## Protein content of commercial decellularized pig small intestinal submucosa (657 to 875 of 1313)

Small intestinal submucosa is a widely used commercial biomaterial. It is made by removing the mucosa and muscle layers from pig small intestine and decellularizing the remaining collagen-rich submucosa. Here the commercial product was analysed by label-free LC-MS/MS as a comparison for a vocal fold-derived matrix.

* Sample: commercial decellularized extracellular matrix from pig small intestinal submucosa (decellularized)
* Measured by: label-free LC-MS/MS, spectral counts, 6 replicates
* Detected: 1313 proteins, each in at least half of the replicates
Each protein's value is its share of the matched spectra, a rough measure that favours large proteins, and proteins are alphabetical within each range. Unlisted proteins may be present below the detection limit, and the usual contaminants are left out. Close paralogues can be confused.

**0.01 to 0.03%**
gene or accession	protein id	protein
A0A480HJ99	A0A480HJ99	Src substrate cortactin
A0A480HYZ5	A0A480HYZ5	Myosin-11
A0A480I523	A0A480I523	A-kinase anchor protein 12
A0A480J3H0	A0A480J3H0	Translocon-associated protein subunit alpha
A0A480LDN1	A0A480LDN1	Macrophage-capping protein
A0A480LMY7	A0A480LMY7	Proteasome subunit beta
A0A480MWS9	A0A480MWS9	Inter-alpha-trypsin inhibitor heavy chain H3
A0A480N6A0	A0A480N6A0	Large ribosomal subunit protein P2
A0A480PLR1	A0A480PLR1	EF-hand domain-containing protein D2
A0A480RY97	A0A480RY97	Filamin-A isoform 2
A0A480THM2	A0A480THM2	Tubulin beta chain
A0A480TS18	A0A480TS18	N-acetyl-D-glucosamine kinase
A0A480TWI0	A0A480TWI0	Small ribosomal subunit protein uS7
A0A480TWI8	A0A480TWI8	Histone H1.3
A0A480VNC1	A0A480VNC1	B-cell receptor-associated protein
A0A480VTU5	A0A480VTU5	Dynactin subunit 1
A0A480YVZ6	A0A480YVZ6	U1 small nuclear ribonucleoprotein 70 kDa
A0A480YZG3	A0A480YZG3	Dynamin-1-like protein
A0A480ZCT1	A0A480ZCT1	Sorbitol dehydrogenase
A0A481D4T2	A0A481D4T2	Guanine nucleotide-binding protein G(I)/G(S)/G(T) subunit beta-2
A0A4X1TTL6	A0A4X1TTL6	RNA-binding protein RO60
A0A4X1U1L3	A0A4X1U1L3	Ig-like domain-containing protein
A0A4X1UM18	A0A4X1UM18	peptidylprolyl isomerase
A0A4X1VK10	A0A4X1VK10	H15 domain-containing protein
A0A5G2R1F2	A0A5G2R1F2	Ig-like domain-containing protein
A0A8D0I734	A0A8D0I734	Glycogen debranching enzyme
A0A8D0K5U4	A0A8D0K5U4	Electron transfer flavoprotein subunit alpha
A0A8D0NQU5	A0A8D0NQU5	Lamina-associated polypeptide 2
A0A8D0P101	A0A8D0P101	Caspase-3
A0A8D0Q6H0	A0A8D0Q6H0	Programmed cell death 6-interacting protein
A0A8D0RSI6	A0A8D0RSI6	5'-3' exonuclease PLD3
A0A8D0SD15	A0A8D0SD15	Thioredoxin reductase 1, cytoplasmic
A0A8D0SRD3	A0A8D0SRD3	Small ribosomal subunit protein uS8
A0A8D0T025	A0A8D0T025	UBC core domain-containing protein
A0A8D0TWB7	A0A8D0TWB7	Tropomodulin 3
A0A8D0UD26	A0A8D0UD26	14-3-3 domain-containing protein
A0A8D0V0K9	A0A8D0V0K9	14-3-3 protein epsilon
A0A8D0WC53	A0A8D0WC53	Thioredoxin-like protein 1
A0A8D0Z886	A0A8D0Z886	Serpin domain-containing protein
A0A8D0ZEE2	A0A8D0ZEE2	Solute carrier family 25 member 11
A0A8D0ZHM8	A0A8D0ZHM8	Bcl-2-like protein 15
A0A8D1CVP7	A0A8D1CVP7	Leucine-rich repeat-containing protein 59
A0A8D1G670	A0A8D1G670	Ig-like domain-containing protein
A0A8D1JFD8	A0A8D1JFD8	Serine/threonine-protein phosphatase
A0A8D1RVL5	A0A8D1RVL5	LIM and senescent cell antigen-like-containing domain protein
A0A8D1SBT4	A0A8D1SBT4	Rho GDP-dissociation inhibitor 2
ABCE1	A0A5G2QNL9	ATP-binding cassette sub-family E member 1
ABCF1	Q767L0	ATP-binding cassette sub-family F member 1
ABI3BP	A0A8D1N4Z5	Fibronectin type-III domain-containing protein
ACAA2	A0A8D0NUH5	Acetyl-CoA acyltransferase 2
ACADVL	A0A8D0YF07	Very long-chain specific acyl-CoA dehydrogenase, mitochondrial
ACAT1	A0A4X1UYA3	Acetyl-CoA acetyltransferase, mitochondrial
ACSF2	A0A8D1GYE4	Medium-chain acyl-CoA ligase ACSF2, mitochondrial
AEBP1	A0A8D1M1E4	Adipocyte enhancer-binding protein 1
AGRN	A0A8D0VG79	Agrin
AGT	A0A8D1CV49	Angiotensinogen
AHCY	Q710C4	Adenosylhomocysteinase
AKR1B1	P80276	Aldo-keto reductase family 1 member B1
AMBP	P04366	Protein AMBP
ANP32E	A0A4X1SHE0	Acidic leucine-rich nuclear phosphoprotein 32 family member
AP2M1	A0A4X1UTU9	AP-2 complex subunit mu
APEH	P19205	Acylamino-acid-releasing enzyme
APEX1	A0A8D0T387	DNA-(apurinic or apyrimidinic site) endonuclease
APOE	P18650	Apolipoprotein E
APOH	A0A286ZFW3	Beta-2-glycoprotein 1
ARMC10	A0A4X1VD05	Armadillo repeat containing 10
ASAH1	F1SES5	ceramidase
ASC	K7GQI7	Apoptosis-associated speck-like protein containing a CARD
ASPH	A0A8D0UPP9	Aspartyl/asparaginyl beta-hydroxylase
ATP1A1	P05024	Sodium/potassium-transporting ATPase subunit alpha-1
ATP1A2	D2WKD8	Sodium/potassium-transporting ATPase subunit alpha-2
ATP6V1A	Q29048	V-type proton ATPase catalytic subunit A
BLVRA	A0A287BM94	Biliverdin reductase A
BLVRB	A0A4X1SPS1	Flavin reductase (NADPH)
C2	A0A8D0TAM4	Complement C2
C4BPA	A0A8D1E6S7	Complement component 4 binding protein alpha
CAB39	A0A4X1TIX1	Calcium binding protein 39
CABP1	A0A4X1T5E2	Malectin
CD81	A0A286ZTI5	CD81 molecule
CDH13	A0A8D0JU15	Cadherin-13
COL6A6	A0A4X1UYQ5	Collagen type VI alpha 6 chain
CTSB	A1E295	Cathepsin B
CYCS	P62895	Cytochrome c
CYFIP1	A0ABB5UNY9	Cytoplasmic FMR1-interacting protein
CYRIB	A0A8D0MLW8	CYFIP related Rac1 interactor B
DDB1	A0A4X1VLC3	DNA damage-binding protein 1
DHRS11	F1S1B9	Dehydrogenase/reductase SDR family member 11
DHRS7	A0A8D0SZ12	Dehydrogenase/reductase 7
DLD	P09623	Dihydrolipoyl dehydrogenase, mitochondrial
DRG1	F1RPB7	Developmentally-regulated GTP-binding protein 1
ECHDC1	A0A8D0XC84	Ethylmalonyl-CoA decarboxylase
EEF1B	P29412	Elongation factor 1-beta
EFEMP1	A0A4X1WBU1	EGF-containing fibulin-like extracellular matrix protein 1
EIF2S1	P20460	Eukaryotic translation initiation factor 2 subunit 1
EIF2S3	P20461	Eukaryotic translation initiation factor 2 subunit 3
EIF3B	A0A8D0XX04	Eukaryotic translation initiation factor 3 subunit B
EIF3F	A0A4X1SNM8	Eukaryotic translation initiation factor 3 subunit F
EIF4A1	A0A8D1Z6Z3	RNA helicase
EIF4G2	A0A8D1ZNP1	Eukaryotic translation initiation factor 4 gamma 2
EIF5	A0A287A7Q7	Eukaryotic translation initiation factor 5
ENPP6	Q58D68	Glycerophosphocholine cholinephosphodiesterase ENPP6
ENTPD1	Q9MYU4	Ectonucleoside triphosphate diphosphohydrolase 1
ETF1	F2Z505	Eukaryotic peptide chain release factor subunit 1
ETFB	Q6UAQ8	Electron transfer flavoprotein subunit beta
FADD	A0A4X1SI57	FAS-associated death domain protein
FBLN1	A0A8D1LHF0	Fibulin-1
FCGBP	A0A8D1ZJ65	Fc gamma binding protein
FKBP11	A0A8D0PHP1	peptidylprolyl isomerase
FNDC5	A0A8D0W7B9	Tyrosine--tRNA ligase
FSCN1	A0A4X1TNB7	Fascin
GARS1	A0A8D1DQV0	Glycine--tRNA ligase
GBA3	A0A480QKC9	Cytosolic beta-glucosidase
GET3	A0A8D1Y217	Guided entry of tail-anchored proteins factor 3, ATPase
GMDS	A0A4X1SRH9	GDP-mannose 4,6 dehydratase
GMPS	A0A8D2A653	GMP synthase [glutamine-hydrolyzing]
GNAO1	A0A8D0ZX85	Guanine nucleotide-binding protein G(o) subunit alpha
GNB4	A0A8D0P4X9	G protein subunit beta 4
GPC6	A0A480K0L3	Glypican-6
GPNMB	A0A4X1T3F0	Transmembrane glycoprotein NMB
GRB2	A0A8D1NZZ8	Growth factor receptor-bound protein 2
GSR	A0A8D1Q9F8	Glutathione reductase
GSTZ1	A0A8D1MYG3	maleylacetoacetate isomerase
GUCY1B1	A0A8D0M8W6	Guanylate cyclase soluble subunit beta-1
GulDH	D6BV38	L-gulonate 3-dehydrogenase
HP	Q8SPS7	Haptoglobin
HSD17B4	A0A4X1UAJ1	Peroxisomal multifunctional enzyme type 2
HSPE1	A0A8D1F5H5	10 kDa heat shock protein, mitochondrial
ILK	I3L9C8	Scaffold protein ILK
ITGAV	A0A8D1S142	Integrin alpha-V
JCHAIN	A0A8D0VP72	Joining chain of multimeric IgA and IgM
Jup	Q8WNW3	Junction plakoglobin
KNG1	A0A8D1R1V5	Thiol proteinase inhibitor
KPNA3	C6K7I1	Importin subunit alpha
KPNA4	A0A8D1A1G7	Importin subunit alpha
LANCL1	A0A8D0MU85	Glutathione S-transferase LANCL1
LGALS3BP	A0A4X1UK20	Galectin-3-binding protein
LGMN	A0A8W4FL93	Legumain
LOC100622780	A0A8D1VF31	Thymopoietin
LOC100624149	A0A8D0IYK2	Eukaryotic translation initiation factor 2 subunit 3
LOC100736733	A0A287AW99	Uncharacterized protein
LOC102163838	A0A8D1GIP5	Non-secretory ribonuclease-like
MAT2A	A0A4X1W070	S-adenosylmethionine synthase
MCAM	A0A8D0R2S8	Cell surface glycoprotein MUC18
MT-ATP8	Q35914	ATP synthase F(0) complex subunit 8
MTHFD1	A0A8D0SJK3	C-1-tetrahydrofolate synthase, cytoplasmic
NACA	A0A5G2R5U8	Nascent polypeptide associated complex subunit alpha
NANS	A0A4X1U234	N-acetylneuraminate-9-phosphate synthase
NDUFS3	A0A286ZNN4	NADH dehydrogenase [ubiquinone] iron-sulfur protein 3, mitochondrial
OSTF1	Q8MJ49	Osteoclast-stimulating factor 1
OXCT1	Q29551	Succinyl-CoA:3-ketoacid coenzyme A transferase 1, mitochondrial
OXSR1	Q863I2	Serine/threonine-protein kinase OSR1
PARK7	Q0R678	Parkinson disease protein 7 homolog
PARP1	A0A8D1DZT3	Poly [ADP-ribose] polymerase
PCNA	A0A8W4FQE3	DNA sliding clamp PCNA
PDLIM1	A0A8D1IC98	PDZ and LIM domain 1
PDLIM5	A0A8D1KNL1	PDZ and LIM domain 5
PFKP_tv1	A0A5K1V863	ATP-dependent 6-phosphofructokinase
PFMK	Q1HL06	6-phosphofructokinase type A
PGAM1	A0A8D0Z3F2	Phosphoglycerate mutase
PGM2	A0A4X1V2W4	Phosphoglucomutase 2
PGM3	F1RQM2	Phosphoacetylglucosamine mutase
PGRMC1	Q95250	Membrane-associated progesterone receptor component 1
PLCB3	F1RQ08	1-phosphatidylinositol 4,5-bisphosphate phosphodiesterase
PLG	P06867	Plasminogen
PPP1CB	P61292	Serine/threonine-protein phosphatase PP1-beta catalytic subunit
PRKACA	P36887	cAMP-dependent protein kinase catalytic subunit alpha
PRKAR2B	A0A286ZNQ7	Protein kinase cAMP-dependent type II regulatory subunit beta
PROC	Q9GLP2	Vitamin K-dependent protein C
PRR13	A0A8D1GAZ8	Poly(rC) binding protein 2
PSMA1	A0A8D1HZD4	Proteasome subunit alpha type
PSMA6	A0A8D1JT08	Mitochondrial ribonuclease P catalytic subunit
PSMA8	A0A4X1VLE1	Proteasome subunit alpha type
PSMB2	A0A8D1MNS8	Proteasome subunit beta
PSMC2	A0A8D0VT21	26S proteasome regulatory subunit 7
PSMC4	A0A8D1JQW4	26S proteasome regulatory subunit 6B
PSMD1	A0A8D0QI71	26S proteasome non-ATPase regulatory subunit 1
PSMD11	F1RKW8	26S proteasome non-ATPase regulatory subunit 11
PSMD12	A0A4X1SWC8	26S proteasome non-ATPase regulatory subunit 12
PSMD3	A0A4X1UF06	26S proteasome non-ATPase regulatory subunit 3
PTPN6	A0A4X1UZI4	Tyrosine-protein phosphatase non-receptor type
QSOX1	A0A5G2QXX3	Sulfhydryl oxidase
RAB14	Q52NJ6	Ras-related protein Rab-14
RBMX	A0A8D0IJH0	RNA binding motif protein X-linked
RCN3	A0A8D1X3N0	Reticulocalbin-3
RNH1	P10775	Ribonuclease inhibitor
RPL10	Q29195	Large ribosomal subunit protein uL16
RPL24	A0A8D0S4C8	Large ribosomal subunit protein eL24
RPS20	A1XQU9	Small ribosomal subunit protein uS10
RTCA	A0A8D0VCB0	RNA 3'-terminal phosphate cyclase
RTCB	Q19PY3	RNA-splicing ligase RtcB homolog
RTN4	A0A8D1HI36	Reticulon
S100A1	A0A4X1W2E9	Protein S100-A1
S100A11	P31950	Protein S100-A11
S100B	A0A8W4FCZ9	Protein S100-B
SDHB	Q007T0	Succinate dehydrogenase [ubiquinone] iron-sulfur subunit, mitochondrial
SEC11A	A0A8D0UYI8	Signal peptidase complex catalytic subunit SEC11
SEC23A	A0A4X1TF27	Protein transport protein SEC23
SEPTIN11	A0A8D1KWE4	Septin 11
SEPTIN8	A0A5G2QWZ4	Septin 8
SERBP1	F1S827	Plasminogen activator inhibitor 1 RNA-binding protein isoform 1
SERPINB9	A0A4X1SQY2	Serpin family B member 9
SF3B3	A0A8D1ZRL6	Splicing factor 3B subunit 3
SLA-DQA	A7ISN2	MHC class II antigen alpha chain
SLA-DQB1	A0A8D0Q8L0	SLA-DQ beta1 domain
SLA-DRA	A0A8D0W4U7	MHC class II DR-alpha
SLA-DRB1	A0A287BF11	MHC class II histocompatibility antigen SLA-DRB1
SMC3	A0A8W4FFA1	Structural maintenance of chromosomes protein
SRSF2	Q06A98	Serine/arginine-rich splicing factor 2
SRSF3	A0A8D0Y9I5	Serine/arginine-rich splicing factor 3
STIP1	A0A8D1PI28	Stress-induced-phosphoprotein 1
STOML2	A0A8D1LTP0	Stomatin-like protein 2, mitochondrial
TCN1	P17630	Transcobalamin-1
TJP1	A0A8D0VFE9	Zona occludens protein 1
TRA2B	A0A8D1LXB2	Transformer-2 protein homolog beta
TRIP10	A0A8D1V388	Thyroid hormone receptor interactor 10
TTLL12	F1SJR7	Tubulin tyrosine ligase like 12
U2AF2	A0A4X1TXV4	Splicing factor U2AF subunit
UTRN	A0A8D1XSD2	Utrophin
VAPA	A0A5G2RB73	Vesicle-associated membrane protein-associated protein A